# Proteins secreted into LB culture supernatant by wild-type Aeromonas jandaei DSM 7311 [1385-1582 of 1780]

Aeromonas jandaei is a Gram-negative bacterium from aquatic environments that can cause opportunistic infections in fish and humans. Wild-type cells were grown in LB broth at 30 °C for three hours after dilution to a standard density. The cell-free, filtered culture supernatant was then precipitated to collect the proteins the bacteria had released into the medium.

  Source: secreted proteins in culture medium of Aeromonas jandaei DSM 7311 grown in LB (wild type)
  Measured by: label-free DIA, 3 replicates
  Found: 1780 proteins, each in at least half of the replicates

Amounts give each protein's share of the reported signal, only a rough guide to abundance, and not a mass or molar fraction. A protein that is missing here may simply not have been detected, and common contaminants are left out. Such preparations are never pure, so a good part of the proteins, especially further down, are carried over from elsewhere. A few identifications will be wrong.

1385. hutI, imidazolonepropionase: 11 ppm
1386. NZ_CP149571.1_prot_WP_041208476.1_3223_[, DEAD/DEAH_box_helicase: 11 ppm
1387. NZ_CP149571.1_prot_WP_042031693.1_1610_[, DUF2076_domain-containing_protein: 10 ppm
1388. nqrF, NADH:ubiquinone_reductase_(Na(+)-transporting)_subunit_F: 10 ppm
1389. znuA, zinc_ABC_transporter_substrate-binding_protein_ZnuA: 10 ppm
1390. NZ_CP149571.1_prot_WP_042029809.1_3888_[, adenine_deaminase: 10 ppm
1391. NZ_CP149571.1_prot_WP_042031778.1_1511_[, bifunctional_ADP-dependent_NAD(P)H-hydrate_dehydratase/NAD(P)H-hydrate_epimerase: 10 ppm
1392. NZ_CP149571.1_prot_WP_033112710.1_3917_[, LPS-assembly_lipoprotein_LptE: 10 ppm
1393. mukF, chromosome_partition_protein_MukF: 10 ppm
1394. rsmC, 16S_rRNA_(guanine(1207)-N(2))-methyltransferase_RsmC: 10 ppm
1395. NZ_CP149571.1_prot_WP_042030661.1_1421_[, hypothetical_protein: 10 ppm
1396. NZ_CP149571.1_prot_WP_042032285.1_1098_[, putative_signal_transducing_protein: 10 ppm
1397. dbpA, ATP-dependent_RNA_helicase_DbpA: 10 ppm
1398. NZ_CP149571.1_prot_WP_041207704.1_2851_[, Slp_family_lipoprotein: 10 ppm
1399. NZ_CP149571.1_prot_WP_041210402.1_1488_[, glycine_cleavage_system_transcriptional_repressor: 10 ppm
1400. NZ_CP149571.1_prot_WP_042033150.1_3220_[, amino_acid_ABC_transporter_substrate-binding_protein: 9.9 ppm
1401. NZ_CP149571.1_prot_WP_042029600.1_708_[l, cysteine_desulfurase: 9.9 ppm
1402. NZ_CP149571.1_prot_WP_042030109.1_431_[l, penicillin-binding_protein_activator: 9.9 ppm
1403. NZ_CP149571.1_prot_WP_005347033.1_3268_[, Trm112_family_protein: 9.8 ppm
1404. rapA, RNA_polymerase-associated_protein_RapA: 9.8 ppm
1405. NZ_CP149571.1_prot_WP_042029789.1_3869_[, TetR/AcrR_family_transcriptional_regulator: 9.8 ppm
1406. NZ_CP149571.1_prot_WP_042030821.1_4001_[, sigma-54-dependent_transcriptional_regulator: 9.7 ppm
1407. NZ_CP149571.1_prot_WP_042031235.1_3360_[, hydrogen_peroxide-inducible_genes_activator: 9.6 ppm
1408. relA, GTP_diphosphokinase: 9.6 ppm
1409. NZ_CP149571.1_prot_WP_042031793.1_1495_[, HIT_domain-containing_protein: 9.6 ppm
1410. NZ_CP149571.1_prot_WP_042029844.1_3925_[, septal_ring_lytic_transglycosylase_RlpA_family_protein: 9.5 ppm
1411. NZ_CP149571.1_prot_WP_042032885.1_1852_[, glutathione_S-transferase: 9.5 ppm
1412. NZ_CP149571.1_prot_WP_033115561.1_280_[l, methylglyoxal_synthase: 9.4 ppm
1413. NZ_CP149571.1_prot_WP_042031410.1_3527_[, hypothetical_protein: 9.3 ppm
1414. NZ_CP149571.1_prot_WP_041209645.1_1169_[, HDOD_domain-containing_protein: 9.3 ppm
1415. NZ_CP149571.1_prot_WP_042031303.1_3430_[, LysM_peptidoglycan-binding_domain-containing_protein: 9.3 ppm
1416. NZ_CP149571.1_prot_WP_042030597.1_2673_[, FMN-dependent_NADH-azoreductase: 9.3 ppm
1417. NZ_CP149571.1_prot_WP_042032768.1_848_[l, DNA-3-methyladenine_glycosylase_I: 9.2 ppm
1418. NZ_CP149571.1_prot_WP_005337957.1_2125_[, winged_helix-turn-helix_domain-containing_protein: 9.2 ppm
1419. NZ_CP149571.1_prot_WP_082035539.1_2354_[, glycosyltransferase_family_2_protein: 9.1 ppm
1420. NZ_CP149571.1_prot_WP_042033069.1_1994_[, AAA_family_ATPase: 9.1 ppm
1421. NZ_CP149571.1_prot_WP_042030629.1_2644_[, DUF2927_domain-containing_protein: 9.1 ppm
1422. NZ_CP149571.1_prot_WP_042029953.1_2435_[, adenosine_deaminase: 9 ppm
1423. NZ_CP149571.1_prot_WP_042030228.1_1752_[, ketopantoate_reductase_family_protein: 9 ppm
1424. thiL, thiamine-phosphate_kinase: 9 ppm
1425. cysQ, 3'(2'),5'-bisphosphate_nucleotidase_CysQ: 8.9 ppm
1426. rnhA, ribonuclease_HI: 8.9 ppm
1427. recD, exodeoxyribonuclease_V_subunit_alpha: 8.8 ppm
1428. kefF, glutathione-regulated_potassium-efflux_system_oxidoreductase_KefF: 8.7 ppm, seen in 2 of 3
1429. NZ_CP149571.1_prot_WP_042031346.1_3468_[, alkyl/aryl-sulfatase: 8.6 ppm
1430. rihC, ribonucleoside_hydrolase_RihC: 8.6 ppm
1431. srmB, ATP-dependent_RNA_helicase_SrmB: 8.6 ppm
1432. NZ_CP149571.1_prot_WP_042033476.1_2359_[, DegT/DnrJ/EryC1/StrS_family_aminotransferase: 8.6 ppm
1433. NZ_CP149571.1_prot_WP_042033306.1_2208_[, hypothetical_protein: 8.5 ppm
1434. NZ_CP149571.1_prot_WP_033114354.1_2233_[, CheR_family_methyltransferase: 8.4 ppm
1435. dnaJ, molecular_chaperone_DnaJ: 8.4 ppm
1436. serB, phosphoserine_phosphatase_SerB: 8.4 ppm
1437. NZ_CP149571.1_prot_WP_198493524.1_1583_[, hypothetical_protein: 8.4 ppm
1438. NZ_CP149571.1_prot_WP_042033215.1_351_[l, D-arabinono-1,4-lactone_oxidase: 8.4 ppm
1439. NZ_CP149571.1_prot_WP_042033302.1_2205_[, isochorismatase_family_protein: 8.4 ppm
1440. fruB, fused_PTS_fructose_transporter_subunit_IIA/HPr_protein: 8.2 ppm
1441. NZ_CP149571.1_prot_WP_042032405.1_2156_[, SDR_family_oxidoreductase: 8.1 ppm
1442. NZ_CP149571.1_prot_WP_042030254.1_1778_[, MalM_family_protein: 8.1 ppm
1443. NZ_CP149571.1_prot_WP_042031251.1_3374_[, YdcF_family_protein: 8.1 ppm
1444. NZ_CP149571.1_prot_WP_042032899.1_1866_[, BRCT_domain-containing_protein: 8.1 ppm
1445. dusA, tRNA_dihydrouridine(20/20a)_synthase_DusA: 8.1 ppm
1446. NZ_CP149571.1_prot_WP_198493537.1_1422_[, oxidoreductase: 8.1 ppm
1447. NZ_CP149571.1_prot_WP_042033512.1_3139_[, response_regulator: 8.1 ppm
1448. NZ_CP149571.1_prot_WP_042032501.1_2115_[, lipoate--protein_ligase: 8 ppm
1449. NZ_CP149571.1_prot_WP_042033216.1_350_[l, CobW_family_GTP-binding_protein: 8 ppm
1450. NZ_CP149571.1_prot_WE862_RS06720_1258_[l, bifunctional_aspartate_kinase/homoserine_dehydrogenase_II: 8 ppm
1451. NZ_CP149571.1_prot_WP_042030839.1_4030_[, beta-ketoacyl_synthase_chain_length_factor: 8 ppm
1452. NZ_CP149571.1_prot_WP_052448113.1_3534_[, phage_tail_fiber_protein: 7.9 ppm
1453. thpR, RNA_2',3'-cyclic_phosphodiesterase: 7.9 ppm
1454. NZ_CP149571.1_prot_WP_042030827.1_4014_[, DUF4136_domain-containing_protein: 7.9 ppm
1455. sbcB, exodeoxyribonuclease_I: 7.8 ppm
1456. rnhB, ribonuclease_HII: 7.8 ppm
1457. NZ_CP149571.1_prot_WP_033115220.1_799_[l, helix-turn-helix_transcriptional_regulator: 7.8 ppm
1458. rimK, 30S_ribosomal_protein_S6--L-glutamate_ligase: 7.8 ppm
1459. lfgA, lateral_flagellar_basal_body_P-ring_formation_protein_LfgA: 7.7 ppm
1460. rluA, bifunctional_tRNA_pseudouridine(32)_synthase/23S_rRNA_pseudouridine(746)_synthase_RluA: 7.7 ppm
1461. NZ_CP149571.1_prot_WP_042029945.1_2442_[, hotdog_fold_thioesterase: 7.7 ppm, seen in 2 of 3
1462. ppx, exopolyphosphatase: 7.7 ppm
1463. NZ_CP149571.1_prot_WP_005339297.1_758_[l, Hsp20_family_protein: 7.7 ppm
1464. NZ_CP149571.1_prot_WP_042031646.1_1308_[, YacL_family_protein: 7.7 ppm
1465. NZ_CP149571.1_prot_WP_042031024.1_2732_[, response_regulator: 7.7 ppm
1466. NZ_CP149571.1_prot_WP_042031924.1_940_[l, LysM_peptidoglycan-binding_domain-containing_protein: 7.7 ppm
1467. aceK, bifunctional_isocitrate_dehydrogenase_kinase/phosphatase: 7.7 ppm
1468. NZ_CP149571.1_prot_WP_042031339.1_3461_[, Rid_family_detoxifying_hydrolase: 7.6 ppm
1469. arnC, undecaprenyl-phosphate_4-deoxy-4-formamido-L-arabinose_transferase: 7.6 ppm
1470. NZ_CP149571.1_prot_WP_033115062.1_181_[l, GGDEF_domain-containing_protein: 7.6 ppm
1471. NZ_CP149571.1_prot_WP_033115439.1_437_[l, cytochrome_c1: 7.6 ppm
1472. truA, tRNA_pseudouridine(38-40)_synthase_TruA: 7.5 ppm
1473. hisB, bifunctional_histidinol-phosphatase/imidazoleglycerol-phosphate_dehydratase_HisB: 7.5 ppm
1474. hisF, imidazole_glycerol_phosphate_synthase_subunit_HisF: 7.5 ppm
1475. NZ_CP149571.1_prot_WP_042032975.1_1928_[, ROK_family_protein: 7.5 ppm
1476. yegD, molecular_chaperone: 7.5 ppm
1477. NZ_CP149571.1_prot_WP_033115245.1_780_[l, ParA_family_protein: 7.4 ppm
1478. NZ_CP149571.1_prot_WP_042030588.1_2686_[, YcgL_domain-containing_protein: 7.4 ppm, seen in 2 of 3
1479. NZ_CP149571.1_prot_WP_033113084.1_60_[lo, Dps_family_protein: 7.4 ppm
1480. cysI, assimilatory_sulfite_reductase_(NADPH)_hemoprotein_subunit: 7.3 ppm
1481. purN, phosphoribosylglycinamide_formyltransferase: 7.3 ppm
1482. NZ_CP149571.1_prot_WP_040069699.1_644_[l, HDOD_domain-containing_protein: 7.2 ppm
1483. NZ_CP149571.1_prot_WP_042029903.1_2485_[, YncE_family_protein: 7.2 ppm
1484. NZ_CP149571.1_prot_WP_005344044.1_3657_[, NUDIX_hydrolase: 7.2 ppm
1485. NZ_CP149571.1_prot_WP_042031979.1_928_[l, class_I_SAM-dependent_methyltransferase: 7 ppm
1486. NZ_CP149571.1_prot_WP_042031090.1_771_[l, amino_acid_ABC_transporter_ATP-binding_protein: 7 ppm
1487. waaF, lipopolysaccharide_heptosyltransferase_II: 7 ppm
1488. NZ_CP149571.1_prot_WP_042032216.1_1195_[, Vat_family_streptogramin_A_O-acetyltransferase: 7 ppm
1489. NZ_CP149571.1_prot_WP_042030740.1_1355_[, Rossmann-fold_NAD(P)-binding_domain-containing_protein: 7 ppm
1490. rlmE, 23S_rRNA_(uridine(2552)-2'-O)-methyltransferase_RlmE: 6.9 ppm
1491. NZ_CP149571.1_prot_WP_042031739.1_1552_[, phage_tail_protein: 6.9 ppm
1492. gmhB, D-glycero-beta-D-manno-heptose_1,7-bisphosphate_7-phosphatase: 6.9 ppm
1493. trmD, tRNA_(guanosine(37)-N1)-methyltransferase_TrmD: 6.9 ppm
1494. NZ_CP149571.1_prot_WP_042032340.1_3062_[, glutathione_peroxidase: 6.8 ppm
1495. NZ_CP149571.1_prot_WP_042031094.1_764_[l, GNAT_family_N-acetyltransferase: 6.8 ppm
1496. lysC, lysine-sensitive_aspartokinase_3: 6.8 ppm
1497. NZ_CP149571.1_prot_WP_042029499.1_609_[l, bifunctional_GNAT_family_N-acetyltransferase/hotdog_fold_thioesterase: 6.7 ppm
1498. NZ_CP149571.1_prot_WP_041209226.1_192_[l, YjaG_family_protein: 6.7 ppm
1499. NZ_CP149571.1_prot_WP_042033294.1_2200_[, LacI_family_DNA-binding_transcriptional_regulator: 6.7 ppm
1500. NZ_CP149571.1_prot_WP_042032521.1_2134_[, M15_family_metallopeptidase: 6.6 ppm
1501. NZ_CP149571.1_prot_WP_042032741.1_821_[l, class_I_SAM-dependent_methyltransferase: 6.6 ppm
1502. ppgK, polyphosphate--glucose_phosphotransferase: 6.6 ppm
1503. NZ_CP149571.1_prot_WP_042030482.1_51_[lo, DUF3298_domain-containing_protein: 6.6 ppm
1504. thiI, tRNA_uracil_4-sulfurtransferase_ThiI: 6.6 ppm
1505. NZ_CP149571.1_prot_WP_339058712.1_1152_[, DUF6701_domain-containing_protein: 6.5 ppm
1506. hybA, hydrogenase_2_operon_protein_HybA: 6.5 ppm
1507. ppiD, peptidylprolyl_isomerase: 6.4 ppm
1508. folA, type_3_dihydrofolate_reductase: 6.4 ppm
1509. moaD, molybdopterin_synthase_sulfur_carrier_subunit: 6.4 ppm
1510. NZ_CP149571.1_prot_WP_042030245.1_1769_[, Zn-ribbon-containing_protein: 6.4 ppm
1511. NZ_CP149571.1_prot_WP_033114320.1_3356_[, ATP-dependent_zinc_protease_family_protein: 6.3 ppm
1512. NZ_CP149571.1_prot_WP_042032306.1_3117_[, cob(I)yrinic_acid_a,c-diamide_adenosyltransferase: 6.3 ppm
1513. uup, ATP-binding_cassette_ATPase_Uup: 6.3 ppm
1514. nuoE, NADH-quinone_oxidoreductase_subunit_NuoE: 6.3 ppm
1515. NZ_CP149571.1_prot_WP_042032379.1_3014_[, MerR_family_transcriptional_regulator: 6.3 ppm
1516. NZ_CP149571.1_prot_WP_042031796.1_1492_[, short_chain_dehydrogenase: 6.3 ppm
1517. NZ_CP149571.1_prot_WP_042032028.1_2524_[, YcjX_family_GTP-binding_protein: 6.2 ppm
1518. NZ_CP149571.1_prot_WP_042033261.1_328_[l, GNAT_family_N-acetyltransferase: 6.2 ppm
1519. NZ_CP149571.1_prot_WP_198493531.1_1540_[, phage_tail_tape_measure_protein: 6.2 ppm
1520. surE, 5'/3'-nucleotidase_SurE: 6.2 ppm
1521. NZ_CP149571.1_prot_WP_033116164.1_2070_[, tRNA/rRNA_methyltransferase: 6.2 ppm
1522. nhaR, transcriptional_activator_NhaR: 6.1 ppm
1523. NZ_CP149571.1_prot_WP_042031076.1_800_[l, DUF3450_domain-containing_protein: 6.1 ppm
1524. NZ_CP149571.1_prot_WP_042031175.1_3287_[, LysR_substrate-binding_domain-containing_protein: 6 ppm
1525. NZ_CP149571.1_prot_WP_042030492.1_43_[lo, 23S_rRNA_(adenine(2030)-N(6))-methyltransferase_RlmJ: 5.9 ppm
1526. NZ_CP149571.1_prot_WP_042033014.1_1961_[, DinB_family_protein: 5.9 ppm
1527. lptD, LPS_assembly_protein_LptD: 5.9 ppm
1528. dgt: 5.9 ppm
1529. NZ_CP149571.1_prot_WP_198493499.1_2949_[, diguanylate_cyclase_regulator_RdcB_family_protein: 5.8 ppm
1530. NZ_CP149571.1_prot_WP_033114758.1_922_[l, LysR_substrate-binding_domain-containing_protein: 5.8 ppm
1531. NZ_CP149571.1_prot_WP_042031517.1_3649_[, sugar_isomerase_domain-containing_protein: 5.8 ppm
1532. aroE, shikimate_dehydrogenase: 5.8 ppm
1533. NZ_CP149571.1_prot_WP_042029647.1_2947_[, BrxR_family_helix-turn-helix_transcriptional_regulator: 5.8 ppm
1534. pcnB, polynucleotide_adenylyltransferase_PcnB: 5.7 ppm
1535. ptsP, phosphoenolpyruvate--protein_phosphotransferase: 5.7 ppm
1536. zntR, Zn(2+)-responsive_transcriptional_regulator: 5.7 ppm
1537. trkA, Trk_system_potassium_transporter_TrkA: 5.7 ppm, seen in 2 of 3
1538. rfbG, CDP-glucose_4,6-dehydratase: 5.6 ppm
1539. dtd, D-aminoacyl-tRNA_deacylase: 5.6 ppm
1540. glf, UDP-galactopyranose_mutase: 5.6 ppm
1541. NZ_CP149571.1_prot_WP_156128643.1_4091_[, NAD(P)/FAD-dependent_oxidoreductase: 5.6 ppm
1542. ispA, (2E,6E)-farnesyl_diphosphate_synthase: 5.6 ppm
1543. NZ_CP149571.1_prot_WP_082035545.1_2364_[, metallophosphoesterase_family_protein: 5.5 ppm
1544. dnaA, chromosomal_replication_initiator_protein_DnaA: 5.5 ppm
1545. parC, DNA_topoisomerase_IV_subunit_A: 5.4 ppm
1546. ybaK, Cys-tRNA(Pro)_deacylase: 5.4 ppm
1547. rihA, pyrimidine-specific_ribonucleoside_hydrolase_RihA: 5.4 ppm
1548. NZ_CP149571.1_prot_WP_042029938.1_2450_[, 4-phosphoerythronate_dehydrogenase: 5.4 ppm
1549. rluC, 23S_rRNA_pseudouridine(955/2504/2580)_synthase_RluC: 5.4 ppm
1550. NZ_CP149571.1_prot_WP_042031535.1_3669_[, glutathione_S-transferase_family_protein: 5.3 ppm
1551. dagF, 2-dehydro-3-deoxy-phosphogluconate_aldolase: 5.3 ppm
1552. NZ_CP149571.1_prot_WP_005352334.1_2665_[, YaeP_family_protein: 5.3 ppm
1553. NZ_CP149571.1_prot_WP_042031399.1_3521_[, Arc_family_DNA-binding_protein: 5.3 ppm
1554. NZ_CP149571.1_prot_WP_042029881.1_3968_[, hypothetical_protein: 5.3 ppm
1555. NZ_CP149571.1_prot_WP_042029949.1_2437_[, alkene_reductase: 5.2 ppm
1556. NZ_CP149571.1_prot_WP_042032429.1_2192_[, peptidylprolyl_isomerase: 5.2 ppm
1557. NZ_CP149571.1_prot_WP_033113131.1_3038_[, PilZ_domain-containing_protein: 5.2 ppm
1558. hflC, protease_modulator_HflC: 5.2 ppm
1559. NZ_CP149571.1_prot_WP_042029975.1_2407_[, ABC_transporter_ATP-binding_protein: 5.1 ppm
1560. NZ_CP149571.1_prot_WP_042030738.1_1357_[, ArsR/SmtB_family_transcription_factor: 5.1 ppm
1561. NZ_CP149571.1_prot_WP_042030850.1_4046_[, 3-ketoacyl-ACP_reductase_FabG2: 5.1 ppm
1562. NZ_CP149571.1_prot_WP_042032887.1_1853_[, alpha-amylase: 5 ppm
1563. NZ_CP149571.1_prot_WP_033112982.1_1419_[, GNAT_family_N-acetyltransferase: 5 ppm
1564. syd, SecY-interacting_protein: 5 ppm
1565. NZ_CP149571.1_prot_WP_042032143.1_1704_[, methylated-DNA--: 5 ppm
1566. NZ_CP149571.1_prot_WP_042031629.1_3671_[, hypothetical_protein: 5 ppm
1567. NZ_CP149571.1_prot_WP_042033468.1_2347_[, acyl-CoA_reductase: 5 ppm
1568. pbpG, D-alanyl-D-alanine_endopeptidase: 5 ppm
1569. NZ_CP149571.1_prot_WP_042031906.1_967_[l, lactoylglutathione_lyase_family_protein: 4.9 ppm
1570. nrdD, anaerobic_ribonucleoside-triphosphate_reductase: 4.9 ppm
1571. NZ_CP149571.1_prot_WP_042031431.1_3545_[, hypothetical_protein: 4.9 ppm
1572. trmB, tRNA_(guanosine(46)-N7)-methyltransferase_TrmB: 4.9 ppm
1573. dnaE, DNA_polymerase_III_subunit_alpha: 4.9 ppm
1574. NZ_CP149571.1_prot_WP_005347867.1_1837_[, LysR_family_transcriptional_regulator: 4.8 ppm
1575. NZ_CP149571.1_prot_WP_042031776.1_1513_[, N-acetylmuramoyl-L-alanine_amidase: 4.8 ppm
1576. NZ_CP149571.1_prot_WP_225628368.1_3456_[, sugar_ABC_transporter_substrate-binding_protein: 4.7 ppm
1577. NZ_CP149571.1_prot_WP_042031077.1_797_[l, DeoR/GlpR_family_DNA-binding_transcription_regulator: 4.7 ppm
1578. NZ_CP149571.1_prot_WP_042031047.1_2700_[, DEAD/DEAH_box_helicase: 4.7 ppm
1579. NZ_CP149571.1_prot_WP_042030543.1_2048_[, hypothetical_protein: 4.7 ppm
1580. recR, recombination_mediator_RecR: 4.7 ppm
1581. NZ_CP149571.1_prot_WP_042033425.1_2316_[, sensor_domain-containing_phosphodiesterase: 4.6 ppm
1582. NZ_CP149571.1_prot_WP_042031896.1_978_[l, substrate-binding_periplasmic_protein: 4.6 ppm